== Proteins co-immunoprecipitated with HA-tagged CXCR4 from human HEK-293 cells ==

CXCR4 is a G protein-coupled chemokine receptor that binds CXCL12. It is overexpressed in many cancers and is linked to tumour progression and metastasis. To find proteins that associate with it, human embryonic kidney HEK-293 cells were transfected with HA-tagged CXCR4 or with an empty vector. Anti-HA immunoprecipitates were then separated by SDS-PAGE and analysed by label-free mass spectrometry, with the empty-vector pull-downs serving as background.

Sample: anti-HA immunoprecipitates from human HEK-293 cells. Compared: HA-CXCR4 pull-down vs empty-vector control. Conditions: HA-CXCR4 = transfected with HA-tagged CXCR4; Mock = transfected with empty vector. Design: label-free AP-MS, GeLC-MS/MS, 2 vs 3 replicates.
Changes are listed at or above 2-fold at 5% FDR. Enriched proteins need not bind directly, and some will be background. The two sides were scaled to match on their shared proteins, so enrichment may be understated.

Of 1235 proteins compared, 1 was enriched.

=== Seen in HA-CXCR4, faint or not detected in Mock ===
CXCR4 – C-X-C chemokine receptor type 4 [2/2 replicates]

The tagged receptor was detected only in the HA-CXCR4 immunoprecipitates and not in the empty-vector controls, which confirms that the bait was captured. CXCR4 was expressed from a transfected vector, so its level and the partners it pulls down may not match those of the native receptor.